Sus scrofa MBF1 Multiprotein bridging factor 1 [ENSSSCP00000006242]

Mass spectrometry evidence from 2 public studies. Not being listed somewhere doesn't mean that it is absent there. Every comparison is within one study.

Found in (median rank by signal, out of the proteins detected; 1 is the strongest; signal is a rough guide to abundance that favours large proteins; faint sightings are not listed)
- left ventricle | #1200 of 5000 (1 study)
- left atrium | #1300 of 5200 (1 study)
- right ventricle | #1400 of 5000 (1 study)
- right atrium | #1400 of 5200 (1 study)
- granulosa cells | #1800 of 4300 (1 study)